Rattus norvegicus Secernin-2 (Scrn2)

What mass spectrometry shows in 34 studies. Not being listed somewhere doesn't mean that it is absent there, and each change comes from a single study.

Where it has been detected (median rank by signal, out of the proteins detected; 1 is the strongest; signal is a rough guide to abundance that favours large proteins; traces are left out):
  liver: no. 900 of 3500 (9 studies, middle half 850 to 1300)
  PC12 cells: no. 890 of 1900 (1 study)
  urine: no. 930 of 1900 (1 study)
  kidney: no. 1700 of 5100 (5 studies, 1200 to 1800)
  left atrium: no. 1800 of 5600 (1 study)
  right atrium: no. 2000 of 5700 (1 study)
  submandibular gland: no. 1800 of 4700 (1 study)
  right ventricle: no. 2000 of 5300 (1 study)
  left ventricle: no. 2100 of 5400 (1 study)
  Sertoli cells: no. 2200 of 4400 (1 study)
  testis: no. 2200 of 4200 (2 studies, 1600 to 2900)
  heart: no. 2500 of 4600 (5 studies, 1900 to 4500)
  heart left ventricle: no. 2200 of 3600 (2 studies, 2100 to 2400)
  kidney tubules: no. 3000 of 5900 (1 study)
  lung: no. 3500 of 7600 (2 studies, 2800 to 4100)
  neurointermediate lobe of pituitary: no. 3400 of 7400 (2 studies, 3100 to 3800)
  spinal cord: no. 3500 of 7100 (1 study)
  INS-1 cells: no. 3000 of 5000 (1 study)
  INS-1E cells: no. 4400 of 10000 (1 study)
  spermatids: no. 2900 of 4200 (1 study)
  hippocampus: no. 4900 of 8500 (2 studies, 4500 to 5300)
  cultured neuronal cells: no. 4400 of 6300 (1 study)

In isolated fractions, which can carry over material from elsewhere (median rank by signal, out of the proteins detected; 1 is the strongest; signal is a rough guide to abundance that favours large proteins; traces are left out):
  juxtamedullary renal cortex, depleted of abundant proteins: no. 410 of 1500 (1 study)
  INS-1E cells, cytoplasm: no. 1900 of 6800 (1 study)

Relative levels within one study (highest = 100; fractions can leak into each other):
  kidney 100, testis 43, lung 41, skeletal muscle 40
  fractions of INS-1E cells: cytoplasm 100, whole 28, nucleus 3

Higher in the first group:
  angiotumoroids of primary rat breast tumor cells co-cultured with adipose-derived microvascular fragments in low-attachment culture vs spheroids of rat adipose-derived microvascular fragments grown in low-attachment culture; angiotumoroid (tumor cells plus microvascular fragments) vs microvascular fragment spheroid: 1.5x (n=4)

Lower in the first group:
  colonic epithelial cells isolated from male Wistar Munich rats; bile acid diet (1% w/w, 10 days) vs control diet: 1.3x (n=5)

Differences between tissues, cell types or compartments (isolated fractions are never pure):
  Rattus norvegicus INS-1E cells; cytoplasm vs total lysate: 2.6x higher (n=3)
  Rattus norvegicus INS-1E cells; nucleus vs total lysate: 7.9x lower (n=3)
  Rattus norvegicus; lung vs kidney: 2.6x lower (n=4)
  Rattus norvegicus; leg muscle vs kidney: 2.2x lower (n=4)
  Rattus norvegicus; testis vs liver, both fresh frozen: 3.1x lower (n=4)
  Rattus norvegicus; testis vs kidney: 2.2x lower (n=4)